== Rattus norvegicus Huwe1 (E3 ubiquitin-protein ligase HUWE1) ==

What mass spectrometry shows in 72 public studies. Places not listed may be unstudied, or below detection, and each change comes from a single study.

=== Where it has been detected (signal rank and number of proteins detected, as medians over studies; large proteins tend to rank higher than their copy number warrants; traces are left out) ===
  neurointermediate lobe of pituitary; no. 180 of 7400 (2 studies, 160 to 190)
  lateral septum; no. 180 of 3800 (1 study)
  nucleus accumbens; no. 640 of 5900 (2 studies, 630 to 650)
  INS-1 832/13 cells; no. 580 of 3200 (1 study)
  Sertoli cells; no. 720 of 4400 (1 study)
  INS-1 cells; no. 830 of 5000 (1 study)
  cardiomyocytes; no. 800 of 4200 (2 studies, 710 to 900)
  thymus; no. 770 of 3800 (1 study)
  spermatocytes; no. 820 of 4300 (1 study)
  frontal cortex; no. 950 of 5800 (2 studies, 400 to 1500)
  left atrium; no. 950 of 5600 (1 study)
  cortical neurons; no. 740 of 3300 (2 studies, 590 to 880)
  right atrium; no. 970 of 5700 (1 study)
  cardiomyocyte-neuron co-culture; no. 650 of 2500 (1 study)
  RCS cells; no. 760 of 3400 (1 study)
  spermatids; no. 910 of 4200 (1 study)
  medial prefrontal cortex; no. 950 of 4500 (1 study)
  INS-1E cells; no. 1100 of 6300 (2 studies, 720 to 1600)
  medial amygdala; no. 980 of 4500 (1 study)
  astrocytes; no. 920 of 3700 (1 study)
  right ventricle; no. 1200 of 5300 (1 study)
  hippocampus; no. 1100 of 4400 (9 studies, middle half 760 to 1200)
  left ventricle; no. 1200 of 5400 (1 study)
  prostate; no. 1200 of 3900 (1 study)
  heart left ventricle; no. 1100 of 3300 (2 studies, 970 to 1200)
  cardiac fibroblasts; no. 1000 of 2800 (1 study)
  cerebellum molecular layer; no. 1500 of 5100 (1 study)
  cultured neuronal cells; no. 1600 of 6300 (1 study)
  brain; no. 1300 of 3600 (4 studies, 1100 to 2200)
  cerebral cortex; no. 1400 of 3900 (1 study)
  spinal cord; no. 1800 of 6200 (3 studies, 1400 to 1800)
  NR8383 cells; no. 1800 of 6000 (1 study)
  neocortex; no. 1300 of 3300 (1 study)
  cerebellar white matter; no. 1600 of 4900 (1 study)
  trigeminal ganglion; no. 1800 of 4800 (1 study)
  PC12 cells; no. 1600 of 3700 (2 studies, 1300 to 2000)
  lung; no. 2500 of 7600 (2 studies, 2000 to 2900)
  primitive heart tube; no. 2400 of 7100 (1 study)
  heart primordium; no. 2400 of 7200 (1 study)
  oligodendrocyte precursor cells; no. 1700 of 3400 (1 study)
  testis; no. 2000 of 4400 (2 studies, 1800 to 2200)
  skeletal muscle; no. 1800 of 3400 (1 study)
  kidney; no. 2600 of 7300 (3 studies, 2500 to 3000)
  liver; no. 2000 of 4100 (4 studies, 700 to 2200)
  heart; no. 2100 of 4500 (6 studies, 820 to 2700)
  ovary; no. 1600 of 2400 (1 study)
  atrial cardiomyocytes; no. 2400 of 4400 (1 study)
  bone marrow mesenchymal stromal cells; no. 3100 of 7300 (1 study)
  R28 cells; no. 2400 of 4200 (1 study)
  submandibular gland; no. 2800 of 4700 (1 study)
  glomerulus; no. 3800 of 6200 (1 study)
  kidney tubules; no. 3900 of 5900 (1 study)

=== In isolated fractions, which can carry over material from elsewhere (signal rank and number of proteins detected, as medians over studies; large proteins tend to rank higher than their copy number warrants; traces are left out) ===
  L6 myoblasts, membranes; no. 440 of 6200 (1 study)
  frontal cortex, synaptosomes; no. 590 of 6700 (1 study)
  INS-1E cells, cytoplasm; no. 890 of 6800 (1 study)
  hippocampus, synaptoneurosomes; no. 820 of 3800 (1 study)

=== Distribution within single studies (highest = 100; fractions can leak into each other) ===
  fractions of INS-1E cells: cytoplasm 100, whole 41, membranes 8, nucleus 4

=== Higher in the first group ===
  spinal cord injury vs sham-operated control — T10 spinal cord tissue of adult female rats — quantified only in injury (n=3)

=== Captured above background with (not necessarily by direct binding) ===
  Lys63-ubiquitin pull-down vs control pull-down — pull-downs from primary rat cortical neuron cultures — 38-fold (n=3)

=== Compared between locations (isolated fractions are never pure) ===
  cytoplasm vs total lysate — Rattus norvegicus INS-1E cells — 1.9-fold higher (n=3)
  membrane fraction vs total lysate — Rattus norvegicus INS-1E cells — 5.9-fold lower (n=3)
  nucleus vs total lysate — Rattus norvegicus INS-1E cells — 9.9-fold lower (n=3)
  leg muscle vs kidney — Rattus norvegicus — 1.6-fold higher (n=4)
  testis vs kidney — Rattus norvegicus — 1.7-fold higher (n=4)

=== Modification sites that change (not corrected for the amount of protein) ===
  S1979 phosphorylation (P51593): hyperosmotic stress vs untreated — differentiated rat L6 myotubes — 2.8-fold lower (n=3)
  S3194 and/or S3199 phosphorylation (P51593): hyperosmotic stress vs untreated — differentiated rat L6 myotubes — 3.2-fold lower (n=3)
  S3835 phosphorylation (P51593): DNP vs untreated — differentiated rat L6 myotubes — 2.2-fold higher (n=4)
  S3835 phosphorylation (P51593): aripiprazole vs untreated — differentiated rat L6 myotubes — 2.6-fold higher (n=4)
  S3838 phosphorylation (P51593): DNP vs untreated — differentiated rat L6 myotubes — 2.1-fold higher (n=4)
  S3838 phosphorylation (P51593): aripiprazole vs untreated — differentiated rat L6 myotubes — 2.4-fold higher (n=4)